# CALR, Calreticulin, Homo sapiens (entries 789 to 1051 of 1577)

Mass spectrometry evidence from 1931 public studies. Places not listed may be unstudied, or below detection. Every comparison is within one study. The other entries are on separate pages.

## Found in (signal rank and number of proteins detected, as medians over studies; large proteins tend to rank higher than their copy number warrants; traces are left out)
• gingival crevicular fluid; #150 of 880 (1 study)
• maternal-fetal contact region; #170 of 1200 (1 study)
• LN-18 cells; #240 of 2300 (1 study)
• adipocytes; #310 of 3700 (2 studies, 130 to 490)
• triple-negative breast cancer cells; #240 of 2300 (1 study)
• appendix; #230 of 2000 (1 study)
• skeletal muscle organoids; #160 of 920 (1 study)
• carotid artery; #180 of 1200 (2 studies)
• breast tumor; #300 of 3200 (9 studies, middle half 200 to 400)
• aortic valve; #320 of 3800 (1 study)
• tumor interstitial fluid; #200 of 1400 (2 studies, 150 to 240)
• lymph; #85 of 250 (1 study)
• QBI-293 cells; #450 of 7000 (1 study)
• KM12 cells; #400 of 5500 (2 studies, 57 to 740)
• cartilage; #140 of 620 (1 study)
• left atrium; #400 of 5300 (1 study)
• right ventricle myocardium; #290 of 2600 (1 study)
• urothelial tumor cells; #340 of 3700 (1 study)
• hippocampal graft (Homo sapiens with Mus musculus); #500 of 7600 (1 study)
• glomeruli; #350 of 3800 (2 studies, 140 to 560)
• transplanted colon organoids; #390 of 4700 (1 study)
• tear fluid and conjunctival cells; #190 of 1100 (1 study)
• saliva (microbial community with Homo sapiens); #210 of 1200 (2 studies, 170 to 240)
• umbilical artery; #130 of 500 (1 study)
• buccal epithelial cells; #120 of 440 (1 study)
• honeycomb cyst airway; #350 of 3500 (1 study)
• cerebral cortex; #440 of 5500 (5 studies, 190 to 710)
• skull; #380 of 4200 (2 studies, 80 to 680)
• outer annulus fibrosus; #230 of 1500 (1 study)
• internal thoracic artery endothelial cells; #320 of 3000 (1 study)
• T24 cells; #320 of 3000 (3 studies, 130 to 640)
• SiHa cells; #230 of 1400 (1 study)
• anterior lens capsule; #440 of 5500 (1 study)
• pancreatic ductal adenocarcinoma xenograft (Homo sapiens with Mus musculus); #320 of 2800 (1 study)
• skeletal muscle myotubes; #360 of 3400 (2 studies, 76 to 640)
• ileal surface epithelium; #200 of 1100 (1 study)
• skin; #280 of 2000 (15 studies, middle half 220 to 340)
• endometrial organoids; #200 of 1100 (1 study)
• dermis; #300 of 2300 (3 studies, 300 to 480)
• IMR-90 cells; #540 of 7500 (1 study)
• hippocampus; #400 of 4100 (3 studies, 360 to 540)
• tear fluid; #310 of 2400 (7 studies, 110 to 720)
• bronchoalveolar lavage fluid; #270 of 1800 (5 studies, 160 to 570)
• glomerulus; #260 of 1600 (6 studies, 130 to 450)
• sensorimotor cortex; #360 of 3200 (1 study)
• middle temporal gyrus; #370 of 3200 (1 study)
• breast milk; #140 of 460 (1 study)
• telencephalic organoids; #500 of 5900 (1 study)
• oral squamous cell carcinoma tissue; #270 of 1700 (1 study)
• skull bone marrow; #430 of 4300 (1 study)
• sputum; #250 of 1400 (4 studies, 110 to 310)
• left atrial appendage; #310 of 2200 (1 study)
• kidney cortex; #380 of 3100 (3 studies, 87 to 400)
• RT-112 cells; #340 of 2600 (2 studies, 220 to 470)
• white matter; #300 of 2000 (6 studies, 130 to 730)
• jejunal enteroids; #560 of 6700 (1 study)
• seminal vesicle; #290 of 1800 (1 study)
• rectal cancer; #440 of 4000 (1 study)
• cerebrospinal fluid; #190 of 750 (27 studies, middle half 160 to 270)
• interventricular septum; #520 of 5400 (1 study)
• arterial media; #180 of 670 (1 study)
• myospheres; #350 of 2500 (1 study)
• B-ALL cells; #310 of 1800 (1 study)
• stratum corneum; #440 of 3500 (1 study)
• fibroblastic foci; #330 of 2000 (2 studies, 220 to 440)
• blood; #230 of 950 (3 studies, 220 to 390)
• embryoid bodies; #640 of 7200 (1 study)
• left ventricle myocardium; #390 of 2700 (3 studies, 260 to 530)
• jejunal mucosa; #610 of 6400 (1 study)
• sweat; #230 of 920 (2 studies, 230 to 240)
• urothelial tumoroids; #480 of 3800 (1 study)
• high-grade glioma; #450 of 3500 (2 studies, 130 to 780)
• heart left ventricle; #430 of 3100 (5 studies, 220 to 600)
• cervix; #170 of 460 (1 study)
• HEK293T cells (Homo sapiens with Human immunodeficiency virus 2); #230 of 820 (1 study)
• melanoma tumor; #420 of 2700 (1 study)
• duodenum; #290 of 1300 (2 studies, 260 to 330)
• heart; #420 of 2800 (5 studies, 270 to 740)
• amygdala; #330 of 1700 (1 study)
• diffuse intrinsic pontine glioma cells; #410 of 2600 (1 study)
• saliva; #230 of 780 (10 studies, middle half 150 to 270)
• inner limiting membrane; #220 of 670 (1 study)
• medulla oblongata; #460 of 2900 (1 study)
• bronchoalveolar lavage fluid (Homo sapiens with Severe acute respiratory syndrome coronavirus 2); #230 of 720 (1 study)
• mammary gland; #270 of 950 (1 study)
• drain fluid; #340 of 1500 (1 study)
• substantia nigra; #510 of 3200 (4 studies, 350 to 760)
• vestibular schwannoma; #210 of 530 (1 study)
• adrenal medulla; #450 of 2400 (1 study)
• epidermis; #420 of 2100 (4 studies, 71 to 520)
• tubulointerstitium; #330 of 1300 (1 study)
• follicular fluid; #290 of 980 (1 study)
• semen; #340 of 1300 (2 studies, 190 to 480)
• lung alveoli; #390 of 1700 (1 study)
• Hs68 cells; #320 of 1200 (1 study)
• meninges; #500 of 2800 (2 studies, 400 to 610)
• type 2 skeletal muscle fibers; #420 of 1900 (1 study)
• brain; #650 of 4500 (4 studies, 310 to 1600)
• intervertebral disc (Homo sapiens with Mycobacterium tuberculosis); #360 of 1400 (1 study)
• kidney stone; #200 of 400 (1 study)
• epithelium overlying fibroblastic foci; #520 of 2500 (1 study)
• aqueous humor; #290 of 780 (5 studies, 130 to 320)
• skeletal muscle; #500 of 2100 (17 studies, middle half 420 to 580)
• embryo; #380 of 1200 (1 study)
• temporal cortex; #750 of 4800 (2 studies, 540 to 960)
• prefrontal cortex; #450 of 1600 (3 studies, 250 to 610)
• imBMEP-A cells; #670 of 3500 (1 study)
• skeletal muscle fibers; #520 of 2200 (7 studies, 310 to 750)
• myocardium; #610 of 2800 (1 study)
• mature scar; #430 of 1400 (1 study)
• sural nerve; #350 of 920 (1 study)
• parietal cortex; #710 of 3700 (1 study)
• uterosacral ligament; #350 of 870 (1 study)
• temporal lobe; #730 of 3800 (1 study)
• wound fluid; #330 of 750 (1 study)
• HEK293T cells (Homo sapiens with Human immunodeficiency virus 1); #340 of 800 (1 study)
• surgical drain fluid; #500 of 1700 (1 study)
• infected red blood cells (Plasmodium falciparum with Homo sapiens); #550 of 1900 (1 study)
• bile; #570 of 2000 (2 studies, 470 to 680)
• red blood cells; #340 of 690 (4 studies, 97 to 530)
• ventricular zone; #650 of 2600 (1 study)
• vitreous humor; #320 of 640 (3 studies, 120 to 330)
• seminal plasma; #360 of 780 (1 study)
• mammary xenograft tumor (Homo sapiens with Mus musculus); #1200 of 8100 (1 study)
• blood serum; #310 of 570 (2 studies, 260 to 370)
• occipital cortex; #810 of 3800 (1 study)
• blood plasma; #380 of 840 (7 studies, 200 to 600)
• type 1 skeletal muscle fibers; #580 of 1900 (1 study)
• inner annulus fibrosus; #420 of 970 (1 study)
• lung airway cells; #530 of 1500 (1 study)
• intestine; #680 of 2400 (2 studies, 160 to 1200)
• breast lobules; #420 of 900 (1 study)
• synovial fluid; #310 of 490 (1 study)
• urine; #610 of 1700 (8 studies, middle half 480 to 680)
• bone marrow-derived mesenchymal stromal cells; #370 of 650 (1 study)
• cultured adipocytes; #1200 of 6000 (1 study)
• intervertebral disc; #560 of 1400 (1 study)
• small airway; #780 of 2600 (1 study)
• soleus muscle; #1000 of 4700 (2 studies, 700 to 1400)
• feces; #390 of 610 (1 study)
• C-33 A cells; #590 of 1400 (1 study)
• alveoli; #620 of 1400 (1 study)
• NP/inner annulus fibrosus; #530 of 990 (1 study)
• bone marrow reticulocytes; #700 of 1700 (1 study)
• skin dermal-epidermal junction; #520 of 920 (1 study)
• dental plaque (microbial community with Homo sapiens); #890 of 2500 (1 study)
• reticulocytes; #630 of 1200 (1 study)
• cortical plate; #960 of 2600 (1 study)
• gastric tumor tissue immune cells; #790 of 1600 (1 study)
• gastric tumor stroma; #880 of 1500 (1 study)
• gastric tumor tissue; #890 of 1500 (1 study)
• kidney tubules; #1900 of 5000 (1 study)
• CHP-212 cells; #1300 of 1900 (1 study)
• trigeminal ganglion; #1600 of 2300 (1 study)
• RC-K8 cells; #3000 of 7800 (1 study)
• Purkinje cells; #2100 of 3400 (1 study)

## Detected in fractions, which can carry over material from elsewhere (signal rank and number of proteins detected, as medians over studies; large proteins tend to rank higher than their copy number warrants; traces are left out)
• HEK293T cells, REEP5-positive ER membrane vesicles; #3 of 3700 (1 study)
• PC-3 cells, membranes; #8 of 4600 (1 study)
• fibroblasts, mitochondria-enriched membranes; #7 of 3100 (1 study)
• fibroblasts, organelles; #12 of 6700 (1 study)
• K562 cells, mitochondria soluble fraction; #7 of 2200 (1 study)
• ARPE-19 cells, late endosomes; #9 of 2400 (1 study)
• liver, microsomes; #12 of 3800 (1 study)
• placenta, culture medium; #4 of 360 (1 study)
• NBL-S cells, plasma membrane; #15 of 4800 (1 study)
• HEK293T cells, SEC61b-positive ER membrane vesicles; #9 of 1700 (1 study)
• fibroblasts, organelles (Homo sapiens with Murine respirovirus); #20 of 6700 (1 study)
• HEK293T cells, microsomes; #20 of 6400 (1 study)
• SH-SY5Y cells, plasma membrane; #17 of 4600 (1 study)
• metastatic melanoma tissue, extracellular vesicles; #24 of 6000 (1 study)
• IMR-5 cells, plasma membrane; #22 of 4500 (1 study)
• 3D bone model, culture medium; #16 of 2300 (1 study)
• HEK293F cells, microsomes; #20 of 3500 (1 study)
• appendix, lysosome-enriched fraction; #16 of 2100 (1 study)
• fibroblasts, mitochondria; #17 of 2300 (1 study)
• NB-EBC1 cells, plasma membrane; #26 of 5000 (1 study)
• ARPE-19 cells, early endosomes; #21 of 2600 (1 study)
• Kelly cells, plasma membrane; #25 of 3400 (1 study)
• fibroblasts, nucleus (Homo sapiens with Murine respirovirus); #36 of 6600 (1 study)
• K562 cells, lysosomes; #27 of 3700 (1 study)
• K562 cells, mitochondria insoluble fraction; #23 of 2700 (1 study)
• KG-1a cells, SMA-resistant membranes; #23 of 2700 (1 study)
• retinal pigment epithelium, mitochondria-enriched fraction; #29 of 4100 (1 study)
• pancreatic cancer stem cells, culture medium; #17 of 1400 (1 study)
• engineered vascular tissue, soluble extract; #41 of 8100 (1 study)
• foreskin fibroblasts, cytoplasm; #37 of 5900 (1 study)
• BJ fibroblasts, protein aggregates; #20 of 1500 (1 study)
• umbilical vein endothelial cells, mitochondria; #28 of 2900 (1 study)
• fibroblasts, nucleus; #43 of 6600 (1 study)
• glioblastoma cells, mitochondria-associated membranes; #47 of 7500 (1 study)
• K562 cells, mitochondria; #32 of 3100 (1 study)
• neuroblastoma xenograft, plasma membrane; #39 of 4300 (1 study)
• pancreatic cancer cells, culture medium; #22 of 1300 (1 study)
• engineered vascular tissue, ECM-enriched extract (guanidine); #54 of 7800 (1 study)
• pancreatic cancer cell lines, cell surface; #38 of 3600 (1 study)
• DOK cells, migrasomes; #31 of 2300 (1 study)
• 1411H cells, culture medium; #21 of 990 (1 study)
• dermal fibroblasts, microfibrils; #11 of 270 (1 study)
• HEK293 cells, mitochondria; #38 of 3100 (6 studies, 22 to 400)
• L363 cells, cell surface; #37 of 3000 (1 study)
• pancreatic stellate cells, culture medium; #32 of 2100 (1 study)
• PLB-985 cells, extracellular vesicles; #29 of 1500 (1 study)
• BT-549 cells, extracellular vesicles; #8 of 110 (1 study)
• SH-SY5Y cells, extracellular neuromelanin-like granules; #33 of 1900 (1 study)
• pancreatic ductal adenocarcinoma cells, secretome; #44 of 3100 (1 study)
• ASC52telo cells, extracellular vesicles; #49 of 3700 (1 study)
• liver, low-speed pellet; #49 of 3600 (1 study)
• adipocytes, mitochondria; #37 of 2000 (1 study)
• PLB-985 cells, extracellular vesicles (Homo sapiens with Aspergillus fumigatus); #33 of 1500 (1 study)
• MCF-12F cells, mitochondria; #39 of 2100 (1 study)
• aorta, anion exchange early peak; #30 of 1200 (1 study)
• colorectal cancer cell lines, culture medium; #56 of 4100 (1 study)
• U2OS cells, mitochondria-enriched membranes; #55 of 3900 (1 study)
• cancer-associated fibroblasts, culture medium; #57 of 4100 (1 study)
• RKO cells, culture medium; #43 of 2200 (1 study)
• SK-N-AS cells, plasma membrane; #61 of 4400 (1 study)
• HEK293T cells, mitochondria; #49 of 2800 (3 studies, 19 to 520)
• HEK293 cells, soluble fraction; #61 of 4300 (1 study)
• MM.1S cells, cell surface; #51 of 2900 (1 study)
• HPDE cells, culture medium; #42 of 2000 (1 study)
• MOLM-13 cells, mitochondria; #44 of 2100 (1 study)
• T47D cells, mitochondria; #45 of 2100 (1 study)
• K562 cells, lysosomal insoluble fraction; #60 of 3600 (1 study)
• induced pluripotent stem cells, mitochondria-enriched membranes; #58 of 3300 (1 study)
• NLF cells, plasma membrane; #67 of 4300 (1 study)
• spinal cord, synaptoneurosomes; #77 of 5500 (1 study)
• MDS-L cells, nucleus; #51 of 2400 (1 study)
• retina, lysis buffer extract; #70 of 4400 (1 study)
• umbilical cord mesenchymal stem cells, extracellular vesicles; #12 of 120 (1 study)
• U2OS cells, mitochondrial membranes; #65 of 3600 (1 study)
• NCCIT cells, membranes; #64 of 3400 (1 study)
• myotubes, culture medium; #55 of 2500 (1 study)
• HAP1 cells, mitochondria; #58 of 2700 (1 study)
• prostate cancer cells, culture medium; #66 of 3600 (2 studies, 33 to 100)
• Caco-2 cells, membranes; #57 of 2600 (1 study)
• MDA-MB-231 cells, membranes; #73 of 4300 (1 study)
• THP-1 macrophages, lipid droplets; #45 of 1600 (1 study)
• PC-3 cells, extracellular vesicles; #69 of 3600 (1 study)
• 16HBE14o- cells, microvesicles; #71 of 3800 (1 study)
• MCF-7 cells, extracellular vesicles; #52 of 2000 (3 studies, 40 to 190)
• Caco-2 cells, culture medium; #54 of 2100 (2 studies, 51 to 57)
• myoblasts, membranes; #65 of 3000 (1 study)
• SK-N-BE(2)-C cells, plasma membrane; #85 of 4900 (1 study)
• H1299 cells, extracellular vesicles; #31 of 640 (1 study)
• HCT116 cells, cytoplasm; #67 of 3000 (2 studies, 35 to 99)
• AMO-1 cells, cell surface; #63 of 2600 (3 studies, 61 to 89)
• T-47D cells, extracellular vesicles; #35 of 690 (1 study)
• C-33 A cells, cytoplasm; #64 of 2300 (1 study)
• MIA PaCa-2 cells, culture medium; #68 of 2600 (2 studies, 66 to 71)
• OMM2.5 cells, extracellular vesicles; #54 of 1600 (1 study)
• HCT116 cells, culture medium; #67 of 2400 (2 studies, 58 to 76)
• HNSCC cell lines, culture medium; #75 of 3000 (1 study)
• apoptotic bodies, extracellular vesicles; #65 of 2200 (1 study)
• HIPEC cells, extracellular vesicles; #65 of 2200 (1 study)
• HD-MB03 cells, nucleus; #64 of 2200 (1 study)
• breast cancer cell lines, culture medium; #53 of 1500 (1 study)
• lung, soluble fraction; #67 of 2300 (1 study)
• liver, RIPA-soluble fraction; #68 of 2200 (1 study)
• A549 cells, early endosomes (Homo sapiens with Influenza A virus); #120 of 7400 (1 study)
• HBEC34-KT cells, culture medium; #54 of 1400 (1 study)
• IMR-90 cells, lysosomes; #53 of 1300 (1 study)
• MEG-01 cells, secretome; #71 of 2300 (1 study)
• BV-173 cells, cell surface; #74 of 2500 (1 study)